== Homo sapiens RAP1BL (Ras-related protein Rap-1b-like protein) ==

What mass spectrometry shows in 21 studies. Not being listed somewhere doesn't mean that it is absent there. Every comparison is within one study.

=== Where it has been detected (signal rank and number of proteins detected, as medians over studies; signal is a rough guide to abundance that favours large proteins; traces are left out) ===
adrenal gland  #320 of 3600 (1 study)
EBC-1 cells  #550 of 7100 (1 study)
appendix  #340 of 2000 (1 study)
placenta  #390 of 2500 (1 study)
HFFF-TERT fibroblasts (Homo sapiens with human cytomegalovirus)  #720 of 5800 (1 study)
medulla oblongata  #520 of 2900 (1 study)
prostate  #500 of 2500 (1 study)
occipital cortex  #620 of 3800 (1 study)
parietal cortex  #670 of 3700 (1 study)
seminal vesicle  #480 of 1800 (1 study)
temporal lobe  #720 of 3800 (1 study)
anus  #590 of 2600 (1 study)
fibroblasts (Homo sapiens with Human betaherpesvirus 5)  #1000 of 6900 (1 study)
medulloblastoma  #1100 of 7200 (1 study)
endometrium  #800 of 4000 (1 study)
thyroid  #600 of 2200 (1 study)
NT2-D1 cells  #960 of 4800 (1 study)
ovary  #930 of 3600 (2 studies, 600 to 1300)
fibroblasts (Homo sapiens with human cytomegalovirus)  #1500 of 6600 (1 study)
tonsil  #860 of 2200 (1 study)
786-O cells  #910 of 1600 (1 study)
HFFF-TERT fibroblasts (Homo sapiens with Human betaherpesvirus 5)  #2100 of 7800 (1 study)
Caki-1 cells  #1200 of 2200 (1 study)
urothelial tumor cells  #1600 of 3700 (1 study)
ventricular zone  #1600 of 2600 (1 study)
pancreatic cancer cell lines  #1900 of 3500 (1 study)
neural progenitor cells  #2400 of 4400 (2 studies, 970 to 3800)
urothelial tumoroids  #2500 of 3800 (1 study)

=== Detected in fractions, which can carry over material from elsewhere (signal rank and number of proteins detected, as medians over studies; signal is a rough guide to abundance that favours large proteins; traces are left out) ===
K562 cells, lysosomes  #71 of 3700 (1 study)
K562 cells, lysosomal insoluble fraction  #260 of 3600 (1 study)
primary NK cells, extracellular vesicles  #260 of 1700 (1 study)

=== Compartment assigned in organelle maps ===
plasma membrane  CFBE41o- cells

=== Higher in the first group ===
sodium butyrate plus IL-5 (5 days) vs undifferentiated [human HL-60 clone 15 cells]: 1.7-fold (n=4)
MYLIP knockdown vs non-targeting control [lysosomes isolated by Lyso-IP from human K562 CRISPRi cells (total lysosomal extract)]: 1.5-fold (n=3)

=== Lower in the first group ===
MARCHF6 knockout vs non-targeting control [human HEK293T cells]: 1.5-fold (n=3)

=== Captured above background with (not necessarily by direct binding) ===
SAD P protein wild-type pull-down vs negative control pull-down [pull-downs from human HEK293T cells]: 5.5-fold (n=3)
SAD P protein S179P mutant pull-down vs negative control pull-down [pull-downs from human HEK293T cells]: 6.9-fold (n=3)

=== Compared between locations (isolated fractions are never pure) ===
MCF-7 vs HEK293 cells [Homo sapiens]: 1.6-fold higher (n=3)